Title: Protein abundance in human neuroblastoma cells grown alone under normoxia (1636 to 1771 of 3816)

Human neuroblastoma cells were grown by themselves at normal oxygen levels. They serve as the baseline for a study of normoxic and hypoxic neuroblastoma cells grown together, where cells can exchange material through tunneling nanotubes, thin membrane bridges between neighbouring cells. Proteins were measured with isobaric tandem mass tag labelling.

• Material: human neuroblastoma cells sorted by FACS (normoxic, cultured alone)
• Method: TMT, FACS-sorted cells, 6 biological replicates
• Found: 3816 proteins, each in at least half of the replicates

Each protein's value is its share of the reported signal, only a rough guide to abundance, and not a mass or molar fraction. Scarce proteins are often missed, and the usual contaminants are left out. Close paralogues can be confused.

{"rank": 1636, "gene": "DIS3", "protein": "Exosome complex exonuclease RRP44", "abundance (ppm)": 98}
{"rank": 1637, "gene": "MACROD1", "protein": "ADP-ribose glycohydrolase MACROD1", "abundance (ppm)": 98}
{"rank": 1638, "gene": "PMVK", "protein": "Phosphomevalonate kinase", "abundance (ppm)": 98}
{"rank": 1639, "gene": "NUP188", "protein": "Nucleoporin NUP188", "abundance (ppm)": 98}
{"rank": 1640, "gene": "POLR1A", "protein": "DNA-directed RNA polymerase I subunit RPA1", "abundance (ppm)": 98}
{"rank": 1641, "gene": "UBR5", "protein": "E3 ubiquitin-protein ligase UBR5", "abundance (ppm)": 98}
{"rank": 1642, "gene": "SMARCAD1", "protein": "SWI/SNF-related matrix-associated actin-dependent regulator of chromatin subfamily A containing DEAD/H box 1", "abundance (ppm)": 98}
{"rank": 1643, "gene": "GFRA2", "protein": "GDNF family receptor alpha-2", "abundance (ppm)": 98}
{"rank": 1644, "gene": "MIA3", "protein": "Transport and Golgi organization protein 1 homolog", "abundance (ppm)": 98}
{"rank": 1645, "gene": "TOP2B", "protein": "DNA topoisomerase 2-beta", "abundance (ppm)": 98}
{"rank": 1646, "gene": "INF2", "protein": "Inverted formin-2", "abundance (ppm)": 98}
{"rank": 1647, "gene": "FKBP1A", "protein": "Peptidyl-prolyl cis-trans isomerase FKBP1A", "abundance (ppm)": 97}
{"rank": 1648, "gene": "CLCC1", "protein": "Chloride channel CLIC-like protein 1", "abundance (ppm)": 97}
{"rank": 1649, "gene": "KIF11", "protein": "Kinesin-like protein KIF11", "abundance (ppm)": 97}
{"rank": 1650, "gene": "COX6C", "protein": "Cytochrome c oxidase subunit 6C", "abundance (ppm)": 97}
{"rank": 1651, "gene": "MRPL19", "protein": "Large ribosomal subunit protein bL19m", "abundance (ppm)": 97}
{"rank": 1652, "gene": "MCCC2", "protein": "Methylcrotonoyl-CoA carboxylase beta chain, mitochondrial", "abundance (ppm)": 97}
{"rank": 1653, "gene": "SNX5", "protein": "Sorting nexin-5", "abundance (ppm)": 97}
{"rank": 1654, "gene": "H1-0", "protein": "Histone H1.0", "abundance (ppm)": 97}
{"rank": 1655, "gene": "MRPL47", "protein": "Large ribosomal subunit protein uL29m", "abundance (ppm)": 96}
{"rank": 1656, "gene": "MEX3A", "protein": "RNA-binding protein MEX3A", "abundance (ppm)": 96}
{"rank": 1657, "gene": "DNAJC3", "protein": "DnaJ homolog subfamily C member 3", "abundance (ppm)": 96}
{"rank": 1658, "gene": "RPS29", "protein": "Small ribosomal subunit protein uS14", "abundance (ppm)": 96}
{"rank": 1659, "gene": "TMED4", "protein": "Transmembrane emp24 domain-containing protein 4", "abundance (ppm)": 96}
{"rank": 1660, "gene": "GUK1", "protein": "Guanylate kinase", "abundance (ppm)": 96}
{"rank": 1661, "gene": "PTK2", "protein": "Focal adhesion kinase 1", "abundance (ppm)": 96}
{"rank": 1662, "gene": "PYM1", "protein": "Partner of Y14 and mago", "abundance (ppm)": 96}
{"rank": 1663, "gene": "HELLS", "protein": "Lymphoid-specific helicase", "abundance (ppm)": 96}
{"rank": 1664, "gene": "CCDC88A", "protein": "Girdin", "abundance (ppm)": 96}
{"rank": 1665, "gene": "SRSF4", "protein": "Serine/arginine-rich splicing factor 4", "abundance (ppm)": 95}
{"rank": 1666, "gene": "KHDRBS3", "protein": "KH domain-containing, RNA-binding, signal transduction-associated protein 3", "abundance (ppm)": 95}
{"rank": 1667, "gene": "TUBB6", "protein": "Tubulin beta-6 chain", "abundance (ppm)": 95}
{"rank": 1668, "gene": "RPF2", "protein": "Ribosome production factor 2 homolog", "abundance (ppm)": 95}
{"rank": 1669, "gene": "NCOA7", "protein": "Nuclear receptor coactivator 7", "abundance (ppm)": 95}
{"rank": 1670, "gene": "PACSIN2", "protein": "Protein kinase C and casein kinase substrate in neurons protein 2", "abundance (ppm)": 95}
{"rank": 1671, "gene": "MRPL11", "protein": "Large ribosomal subunit protein uL11m", "abundance (ppm)": 95}
{"rank": 1672, "gene": "IPO4", "protein": "Importin-4", "abundance (ppm)": 95}
{"rank": 1673, "gene": "GABARAP/GABARAPL1", "protein": "Gamma-aminobutyric acid receptor-associated protein", "abundance (ppm)": 95}
{"rank": 1674, "gene": "CDK5", "protein": "Cyclin-dependent kinase 5", "abundance (ppm)": 95}
{"rank": 1675, "gene": "PAK1IP1", "protein": "p21-activated protein kinase-interacting protein 1", "abundance (ppm)": 95}
{"rank": 1676, "gene": "RPL7L1", "protein": "Ribosomal protein uL30-like", "abundance (ppm)": 94}
{"rank": 1677, "gene": "ACOT1/ACOT2", "protein": "Acyl-coenzyme A thioesterase 1", "abundance (ppm)": 94}
{"rank": 1678, "gene": "SUPT5H", "protein": "Transcription elongation factor SPT5", "abundance (ppm)": 94}
{"rank": 1679, "gene": "PPP5C", "protein": "Serine/threonine-protein phosphatase 5", "abundance (ppm)": 94}
{"rank": 1680, "gene": "SAP30BP", "protein": "SAP30-binding protein", "abundance (ppm)": 94}
{"rank": 1681, "gene": "ATP6V1H", "protein": "V-type proton ATPase subunit H", "abundance (ppm)": 94}
{"rank": 1682, "gene": "CPT1A", "protein": "Carnitine O-palmitoyltransferase 1, liver isoform", "abundance (ppm)": 94}
{"rank": 1683, "gene": "MIF", "protein": "Macrophage migration inhibitory factor", "abundance (ppm)": 94}
{"rank": 1684, "gene": "CHEK1", "protein": "Serine/threonine-protein kinase Chk1", "abundance (ppm)": 94}
{"rank": 1685, "gene": "ZNF462", "protein": "Zinc finger protein 462", "abundance (ppm)": 94}
{"rank": 1686, "gene": "RNMT", "protein": "mRNA cap guanine-N(7) methyltransferase", "abundance (ppm)": 93}
{"rank": 1687, "gene": "SCRIB", "protein": "Protein scribble homolog", "abundance (ppm)": 93}
{"rank": 1688, "gene": "MTHFD1L", "protein": "Monofunctional C1-tetrahydrofolate synthase, mitochondrial", "abundance (ppm)": 93}
{"rank": 1689, "gene": "TRPC1/RALGAPB/GRIN2D", "protein": "Short transient receptor potential channel 1", "abundance (ppm)": 93}
{"rank": 1690, "gene": "QNG1", "protein": "Queuosine 5'-phosphate N-glycosylase/hydrolase", "abundance (ppm)": 93}
{"rank": 1691, "gene": "PPA2", "protein": "Inorganic pyrophosphatase 2, mitochondrial", "abundance (ppm)": 93}
{"rank": 1692, "gene": "PDCD10", "protein": "Programmed cell death protein 10", "abundance (ppm)": 93}
{"rank": 1693, "gene": "DLD", "protein": "Dihydrolipoyl dehydrogenase, mitochondrial", "abundance (ppm)": 93}
{"rank": 1694, "gene": "GAPVD1", "protein": "GTPase-activating protein and VPS9 domain-containing protein 1", "abundance (ppm)": 93}
{"rank": 1695, "gene": "TRIR", "protein": "Telomerase RNA component interacting RNase", "abundance (ppm)": 93}
{"rank": 1696, "gene": "KIF2C", "protein": "Kinesin-like protein KIF2C", "abundance (ppm)": 93}
{"rank": 1697, "gene": "SCCPDH", "protein": "Saccharopine dehydrogenase-like oxidoreductase", "abundance (ppm)": 92}
{"rank": 1698, "gene": "BIN1", "protein": "Myc box-dependent-interacting protein 1", "abundance (ppm)": 92}
{"rank": 1699, "gene": "LGALS3BP", "protein": "Galectin-3-binding protein", "abundance (ppm)": 92}
{"rank": 1700, "gene": "BUD31", "protein": "Protein BUD31 homolog", "abundance (ppm)": 92}
{"rank": 1701, "gene": "RAP1B/RAP1BL", "protein": "Ras-related protein Rap-1b", "abundance (ppm)": 92}
{"rank": 1702, "gene": "MEPCE", "protein": "7SK snRNA methylphosphate capping enzyme", "abundance (ppm)": 92}
{"rank": 1703, "gene": "UBE2V1", "protein": "Ubiquitin-conjugating enzyme E2 variant 1", "abundance (ppm)": 92}
{"rank": 1704, "gene": "CHAF1B", "protein": "Chromatin assembly factor 1 subunit B", "abundance (ppm)": 92}
{"rank": 1705, "gene": "QKI", "protein": "KH domain-containing RNA-binding protein QKI", "abundance (ppm)": 92}
{"rank": 1706, "gene": "CDK2", "protein": "Cyclin-dependent kinase 2", "abundance (ppm)": 92}
{"rank": 1707, "gene": "STXBP1", "protein": "Syntaxin-binding protein 1", "abundance (ppm)": 92}
{"rank": 1708, "gene": "RER1", "protein": "Protein RER1", "abundance (ppm)": 92}
{"rank": 1709, "gene": "ATP2B1", "protein": "Plasma membrane calcium-transporting ATPase 1", "abundance (ppm)": 92}
{"rank": 1710, "gene": "EEFSEC", "protein": "Selenocysteine-specific elongation factor", "abundance (ppm)": 91}
{"rank": 1711, "gene": "SH3GLB1", "protein": "Endophilin-B1", "abundance (ppm)": 91}
{"rank": 1712, "gene": "UBFD1", "protein": "Ubiquitin domain-containing protein UBFD1", "abundance (ppm)": 91}
{"rank": 1713, "gene": "PAPOLA", "protein": "Poly(A) polymerase alpha", "abundance (ppm)": 91}
{"rank": 1714, "gene": "TOMM40", "protein": "Mitochondrial import receptor subunit TOM40 homolog", "abundance (ppm)": 91}
{"rank": 1715, "gene": "MRPL15", "protein": "Large ribosomal subunit protein uL15m", "abundance (ppm)": 91}
{"rank": 1716, "gene": "PHIP", "protein": "PH-interacting protein", "abundance (ppm)": 91}
{"rank": 1717, "gene": "PDLIM5", "protein": "PDZ and LIM domain protein 5", "abundance (ppm)": 91}
{"rank": 1718, "gene": "FNBP1L", "protein": "Formin-binding protein 1-like", "abundance (ppm)": 91}
{"rank": 1719, "gene": "COMT", "protein": "Catechol O-methyltransferase", "abundance (ppm)": 91}
{"rank": 1720, "gene": "DNAJC13", "protein": "DnaJ homolog subfamily C member 13", "abundance (ppm)": 91}
{"rank": 1721, "gene": "DCUN1D5", "protein": "DCN1-like protein 5", "abundance (ppm)": 91}
{"rank": 1722, "gene": "UTP18", "protein": "U3 small nucleolar RNA-associated protein 18 homolog", "abundance (ppm)": 91}
{"rank": 1723, "gene": "SCAMP3", "protein": "Secretory carrier-associated membrane protein 3", "abundance (ppm)": 91}
{"rank": 1724, "gene": "SACM1L", "protein": "Phosphatidylinositol-3-phosphatase SAC1", "abundance (ppm)": 90}
{"rank": 1725, "gene": "PIR", "protein": "Pirin", "abundance (ppm)": 90}
{"rank": 1726, "gene": "CORO1A", "protein": "Coronin-1A", "abundance (ppm)": 90}
{"rank": 1727, "gene": "IRF2BP2", "protein": "Interferon regulatory factor 2-binding protein 2", "abundance (ppm)": 90}
{"rank": 1728, "gene": "PBRM1", "protein": "Protein polybromo-1", "abundance (ppm)": 90}
{"rank": 1729, "gene": "CDK6", "protein": "Cyclin-dependent kinase 6", "abundance (ppm)": 90}
{"rank": 1730, "gene": "PELP1", "protein": "Proline-, glutamic acid- and leucine-rich protein 1", "abundance (ppm)": 90}
{"rank": 1731, "gene": "UAP1L1", "protein": "UDP-N-acetylhexosamine pyrophosphorylase-like protein 1", "abundance (ppm)": 90}
{"rank": 1732, "gene": "RTF1", "protein": "RNA polymerase-associated protein RTF1 homolog", "abundance (ppm)": 89}
{"rank": 1733, "gene": "CSTF1", "protein": "Cleavage stimulation factor subunit 1", "abundance (ppm)": 89}
{"rank": 1734, "gene": "PPIH", "protein": "Peptidyl-prolyl cis-trans isomerase H", "abundance (ppm)": 89}
{"rank": 1735, "gene": "CUL4A", "protein": "Cullin-4A", "abundance (ppm)": 89}
{"rank": 1736, "gene": "NTPCR", "protein": "Cancer-related nucleoside-triphosphatase", "abundance (ppm)": 89}
{"rank": 1737, "gene": "SCG2", "protein": "Secretogranin-2", "abundance (ppm)": 89}
{"rank": 1738, "gene": "SEC11A", "protein": "Signal peptidase complex catalytic subunit SEC11A", "abundance (ppm)": 89}
{"rank": 1739, "gene": "UBE2Q1", "protein": "Ubiquitin-conjugating enzyme E2 Q1", "abundance (ppm)": 89}
{"rank": 1740, "gene": "NDUFS3", "protein": "NADH dehydrogenase [ubiquinone] iron-sulfur protein 3, mitochondrial", "abundance (ppm)": 88}
{"rank": 1741, "gene": "DPYSL4", "protein": "Dihydropyrimidinase-related protein 4", "abundance (ppm)": 88}
{"rank": 1742, "gene": "COQ8A", "protein": "Atypical kinase COQ8A, mitochondrial", "abundance (ppm)": 88}
{"rank": 1743, "gene": "LSS", "protein": "Lanosterol synthase", "abundance (ppm)": 88}
{"rank": 1744, "gene": "UBE2Z", "protein": "Ubiquitin-conjugating enzyme E2 Z", "abundance (ppm)": 88}
{"rank": 1745, "gene": "MAPKAPK2", "protein": "MAP kinase-activated protein kinase 2", "abundance (ppm)": 88}
{"rank": 1746, "gene": "PSMB7", "protein": "Proteasome subunit beta type-7", "abundance (ppm)": 88}
{"rank": 1747, "gene": "NENF", "protein": "Neudesin", "abundance (ppm)": 88}
{"rank": 1748, "gene": "BID", "protein": "BH3-interacting domain death agonist", "abundance (ppm)": 88}
{"rank": 1749, "gene": "RRP1", "protein": "Ribosomal RNA processing protein 1 homolog A", "abundance (ppm)": 87}
{"rank": 1750, "gene": "PRPSAP1", "protein": "Phosphoribosyl pyrophosphate synthase-associated protein 1", "abundance (ppm)": 87}
{"rank": 1751, "gene": "PSMD10", "protein": "26S proteasome non-ATPase regulatory subunit 10", "abundance (ppm)": 87}
{"rank": 1752, "gene": "PUS1", "protein": "Pseudouridylate synthase 1 homolog", "abundance (ppm)": 87}
{"rank": 1753, "gene": "SMARCE1", "protein": "SWI/SNF-related matrix-associated actin-dependent regulator of chromatin subfamily E member 1", "abundance (ppm)": 87}
{"rank": 1754, "gene": "TATDN1", "protein": "Deoxyribonuclease TATDN1", "abundance (ppm)": 87}
{"rank": 1755, "gene": "S100A10", "protein": "Protein S100-A10", "abundance (ppm)": 87}
{"rank": 1756, "gene": "TCF4", "protein": "Transcription factor 4", "abundance (ppm)": 87}
{"rank": 1757, "gene": "VAT1L", "protein": "Synaptic vesicle membrane protein VAT-1 homolog-like", "abundance (ppm)": 87}
{"rank": 1758, "gene": "ARPC1B", "protein": "Actin-related protein 2/3 complex subunit 1B", "abundance (ppm)": 87}
{"rank": 1759, "gene": "NTMT1", "protein": "N-terminal Xaa-Pro-Lys N-methyltransferase 1", "abundance (ppm)": 87}
{"rank": 1760, "gene": "MYH14", "protein": "Myosin-14", "abundance (ppm)": 87}
{"rank": 1761, "gene": "EIF2B2", "protein": "Translation initiation factor eIF2B subunit beta", "abundance (ppm)": 87}
{"rank": 1762, "gene": "LSM8", "protein": "U6 snRNA-associated Sm-like protein LSm8", "abundance (ppm)": 87}
{"rank": 1763, "gene": "PARVA", "protein": "Alpha-parvin", "abundance (ppm)": 87}
{"rank": 1764, "gene": "JPT2", "protein": "Jupiter microtubule associated homolog 2", "abundance (ppm)": 86}
{"rank": 1765, "gene": "GRHPR", "protein": "Glyoxylate reductase/hydroxypyruvate reductase", "abundance (ppm)": 86}
{"rank": 1766, "gene": "HINT2", "protein": "Adenosine 5'-monophosphoramidase HINT2", "abundance (ppm)": 86}
{"rank": 1767, "gene": "PPP4R3A", "protein": "Serine/threonine-protein phosphatase 4 regulatory subunit 3A", "abundance (ppm)": 86}
{"rank": 1768, "gene": "IGBP1", "protein": "Immunoglobulin-binding protein 1", "abundance (ppm)": 86}
{"rank": 1769, "gene": "GPSM1", "protein": "G-protein-signaling modulator 1", "abundance (ppm)": 86}
{"rank": 1770, "gene": "CCDC59", "protein": "Thyroid transcription factor 1-associated protein 26", "abundance (ppm)": 86}
{"rank": 1771, "gene": "PIN4", "protein": "Peptidyl-prolyl cis-trans isomerase NIMA-interacting 4", "abundance (ppm)": 86}